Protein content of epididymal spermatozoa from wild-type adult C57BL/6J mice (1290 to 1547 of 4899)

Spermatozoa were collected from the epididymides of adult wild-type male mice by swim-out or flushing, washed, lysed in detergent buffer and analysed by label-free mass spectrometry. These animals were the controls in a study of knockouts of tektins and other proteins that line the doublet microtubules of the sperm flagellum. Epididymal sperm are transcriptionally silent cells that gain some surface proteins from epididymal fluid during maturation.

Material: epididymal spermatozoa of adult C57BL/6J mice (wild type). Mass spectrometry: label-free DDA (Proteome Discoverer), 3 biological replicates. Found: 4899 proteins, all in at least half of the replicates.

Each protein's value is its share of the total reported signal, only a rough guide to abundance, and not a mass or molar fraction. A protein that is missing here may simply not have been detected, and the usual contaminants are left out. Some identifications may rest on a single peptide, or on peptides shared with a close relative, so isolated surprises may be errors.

| rank | gene | abundance (ppm) |
| --- | --- | --- |
| 1290 | Sec61b | 54 |
| 1291 | Taldo1 | 54 |
| 1292 | Cops2 | 54 |
| 1293 | Tpd52l2 | 54 |
| 1294 | Mfge8 | 54 |
| 1295 | Eps15 | 54 |
| 1296 | Ranbp3 | 54 |
| 1297 | Tiprl | 53 |
| 1298 | Tmem185a | 53 |
| 1299 | Lars2 | 53 |
| 1300 | Serpina1d | 53 |
| 1301 | Rgs22 | 53 |
| 1302 | Iqca1l | 53 |
| 1303 | Ccdc39 | 52 |
| 1304 | Plaa | 52 |
| 1305 | Etfa | 52 |
| 1306 | Ppp4c | 52 |
| 1307 | Ubl4b | 52 |
| 1308 | Nit2 | 52 |
| 1309 | Trnt1 | 52 |
| 1310 | Agpat3 | 52 |
| 1311 | Stom | 52 |
| 1312 | Mme | 51 |
| 1313 | Dazap1 | 51 |
| 1314 | Ado | 51 |
| 1315 | Itgb1 | 51 |
| 1316 | Psat1 | 51 |
| 1317 | Abracl | 51 |
| 1318 | Gapvd1 | 51 |
| 1319 | Gpx1 | 51 |
| 1320 | 4930544G11Rik | 51 |
| 1321 | Eif3i | 51 |
| 1322 | Mtx2 | 51 |
| 1323 | Ddx3x | 51 |
| 1324 | Gnb2 | 51 |
| 1325 | Dnai7 | 51 |
| 1326 | Usp25 | 51 |
| 1327 | Dnajc3 | 51 |
| 1328 | Cnbd1 | 51 |
| 1329 | Gusb | 51 |
| 1330 | Lipf | 50 |
| 1331 | Crisp2 | 50 |
| 1332 | Defb42 | 50 |
| 1333 | Rpl29 | 50 |
| 1334 | Defb48 | 50 |
| 1335 | Ube2z | 50 |
| 1336 | Slc25a4 | 50 |
| 1337 | Eif4g1 | 50 |
| 1338 | Nudt9 | 50 |
| 1339 | Lrpprc | 50 |
| 1340 | Ap2b1 | 50 |
| 1341 | Snx2 | 50 |
| 1342 | Gstt2 | 50 |
| 1343 | Spmip7 | 50 |
| 1344 | Pdia5 | 50 |
| 1345 | Carm1 | 50 |
| 1346 | Cfap184 | 49 |
| 1347 | Gprc5b | 49 |
| 1348 | Inmt | 49 |
| 1349 | Rae1 | 49 |
| 1350 | Gpd1l | 49 |
| 1351 | Uso1 | 49 |
| 1352 | Gsto2 | 49 |
| 1353 | Gde1 | 49 |
| 1354 | Rnf126 | 49 |
| 1355 | Iqank1 | 49 |
| 1356 | Farsa | 49 |
| 1357 | Stoml2 | 49 |
| 1358 | Hnrnpl | 49 |
| 1359 | Rdx | 49 |
| 1360 | Lrrc34 | 49 |
| 1361 | Hpgd | 49 |
| 1362 | Oxr1 | 49 |
| 1363 | Birc6 | 49 |
| 1364 | Gss | 49 |
| 1365 | Slc30a9 | 49 |
| 1366 | Slc30a1 | 49 |
| 1367 | Usp9x | 48 |
| 1368 | Sfxn3 | 48 |
| 1369 | Tektip1 | 48 |
| 1370 | Stim1 | 48 |
| 1371 | Rps16 | 48 |
| 1372 | Rtn3 | 48 |
| 1373 | Atp1a1 | 48 |
| 1374 | Col18a1 | 48 |
| 1375 | Slc39a7 | 48 |
| 1376 | Vapb | 48 |
| 1377 | Odad3 | 48 |
| 1378 | Cimip4 | 48 |
| 1379 | Mix23 | 48 |
| 1380 | Atp6v1h | 47 |
| 1381 | Dnm1l | 47 |
| 1382 | Dcun1d1 | 47 |
| 1383 | Stard6 | 47 |
| 1384 | Kif9 | 47 |
| 1385 | Ywhah | 47 |
| 1386 | Ccdc42 | 47 |
| 1387 | Slc27a4 | 47 |
| 1388 | Serpina1e | 47 |
| 1389 | Selenbp1 | 47 |
| 1390 | Rps29 | 47 |
| 1391 | Gale | 47 |
| 1392 | Gm136 | 47 |
| 1393 | Gdpd1 | 47 |
| 1394 | 1700034E13Rik | 47 |
| 1395 | Catsperd | 46 |
| 1396 | Chchd6 | 46 |
| 1397 | Stx2 | 46 |
| 1398 | Sh3gl3 | 46 |
| 1399 | Nme7 | 46 |
| 1400 | Coq7 | 46 |
| 1401 | Gsta4 | 46 |
| 1402 | Arf4 | 46 |
| 1403 | Kif13b | 46 |
| 1404 | Nploc4 | 46 |
| 1405 | Eif3d | 46 |
| 1406 | Gnpat | 46 |
| 1407 | Ftmt | 46 |
| 1408 | Rps8 | 46 |
| 1409 | Lrrd1 | 46 |
| 1410 | Rps15 | 46 |
| 1411 | Tpm3 | 45 |
| 1412 | Tmed3 | 45 |
| 1413 | Pttg1ip | 45 |
| 1414 | Wfdc16 | 45 |
| 1415 | Prpsap1 | 45 |
| 1416 | Fuca1 | 45 |
| 1417 | Defb2 | 45 |
| 1418 | Ndufc2 | 45 |
| 1419 | Immp1l | 45 |
| 1420 | Letm2 | 45 |
| 1421 | Nup35 | 45 |
| 1422 | Copb1 | 45 |
| 1423 | Dnajb11 | 45 |
| 1424 | Ly6g5c | 45 |
| 1425 | Dctn1 | 45 |
| 1426 | Ctsd | 44 |
| 1427 | Kcnu1 | 44 |
| 1428 | Carhsp1 | 44 |
| 1429 | Slc13a5 | 44 |
| 1430 | Cimip2c | 44 |
| 1431 | H1-0 | 44 |
| 1432 | Spmip10 | 44 |
| 1433 | Micos10 | 44 |
| 1434 | Mat2a | 44 |
| 1435 | Sec11a | 44 |
| 1436 | Cfap53 | 44 |
| 1437 | Slc44a5 | 44 |
| 1438 | Pdk3 | 44 |
| 1439 | Cylc1 | 44 |
| 1440 | Sgpp1 | 44 |
| 1441 | Atad3a | 44 |
| 1442 | Hsdl2 | 44 |
| 1443 | Pnpo | 44 |
| 1444 | Stt3b | 44 |
| 1445 | Rpl23 | 44 |
| 1446 | Lypla2 | 44 |
| 1447 | Gk | 44 |
| 1448 | Cox6b1 | 44 |
| 1449 | Ppid | 44 |
| 1450 | Clpb | 44 |
| 1451 | Spmip4 | 44 |
| 1452 | Nap1l4 | 43 |
| 1453 | Cfap251 | 43 |
| 1454 | Relch | 43 |
| 1455 | Dguok | 43 |
| 1456 | Fam78a | 43 |
| 1457 | Ca3 | 43 |
| 1458 | Gnb1 | 43 |
| 1459 | Kng1 | 43 |
| 1460 | Nbas | 43 |
| 1461 | Ctbp2 | 43 |
| 1462 | Ppt1 | 43 |
| 1463 | Capza2 | 43 |
| 1464 | Arcn1 | 43 |
| 1465 | Ppp6c | 43 |
| 1466 | Arhgap1 | 43 |
| 1467 | Ncstn | 43 |
| 1468 | Armc12 | 43 |
| 1469 | Tmem249 | 43 |
| 1470 | Pdp1 | 43 |
| 1471 | Pnpla8 | 42 |
| 1472 | Chchd3 | 42 |
| 1473 | Akr1e2 | 42 |
| 1474 | Enkur | 42 |
| 1475 | Fam3c | 42 |
| 1476 | Ehhadh | 42 |
| 1477 | Msra | 42 |
| 1478 | Atp5pf | 42 |
| 1479 | Folr1 | 42 |
| 1480 | Tbca | 42 |
| 1481 | Psmb8 | 42 |
| 1482 | Uba1y | 42 |
| 1483 | Guk1 | 42 |
| 1484 | Prss45 | 42 |
| 1485 | Arpc1b | 42 |
| 1486 | Sec13 | 42 |
| 1487 | Snx6 | 42 |
| 1488 | Otub1 | 42 |
| 1489 | Aqp7 | 42 |
| 1490 | Spmip1 | 42 |
| 1491 | Anp32a | 42 |
| 1492 | Asah1 | 42 |
| 1493 | Vwa5a | 41 |
| 1494 | Gstk1 | 41 |
| 1495 | Garin4 | 41 |
| 1496 | Pycr2 | 41 |
| 1497 | H2-D1 | 41 |
| 1498 | Prss55 | 41 |
| 1499 | Rpl9-ps6 | 41 |
| 1500 | Gfpt1 | 41 |
| 1501 | Pla2g4a | 41 |
| 1502 | Tex44 | 41 |
| 1503 | Cfap77 | 41 |
| 1504 | Gdpd4 | 41 |
| 1505 | Ola1 | 41 |
| 1506 | Letmd1 | 41 |
| 1507 | Ralb | 41 |
| 1508 | Glmn | 41 |
| 1509 | Crabp2 | 40 |
| 1510 | Ppme1 | 40 |
| 1511 | Glb1l3 | 40 |
| 1512 | Dnajc19 | 40 |
| 1513 | Adss2 | 40 |
| 1514 | Eif2s1 | 40 |
| 1515 | Samd15 | 40 |
| 1516 | Rpl28 | 40 |
| 1517 | Tmx3 | 40 |
| 1518 | Acox3 | 40 |
| 1519 | Ppp2r5c | 40 |
| 1520 | Ptpn11 | 40 |
| 1521 | Tmem126a | 40 |
| 1522 | Mtres1 | 40 |
| 1523 | Pak2 | 40 |
| 1524 | Maip1 | 40 |
| 1525 | Lipg | 40 |
| 1526 | Cse1l | 39 |
| 1527 | Lrriq3 | 39 |
| 1528 | Cfap91 | 39 |
| 1529 | Slc27a2 | 39 |
| 1530 | Sf3b1 | 39 |
| 1531 | BC048562 | 39 |
| 1532 | Glrx3 | 39 |
| 1533 | Nme5 | 39 |
| 1534 | Arhgdib | 39 |
| 1535 | Zmpste24 | 39 |
| 1536 | H1-2 | 39 |
| 1537 | Atp6v1d | 39 |
| 1538 | Rpl30 | 39 |
| 1539 | Pdcd6 | 39 |
| 1540 | Ctnna1 | 39 |
| 1541 | Ap1m1 | 39 |
| 1542 | Naca | 39 |
| 1543 | Blvra | 39 |
| 1544 | Mycbp | 39 |
| 1545 | Ly6f | 39 |
| 1546 | Lrp2 | 38 |
| 1547 | Ddx1 | 38 |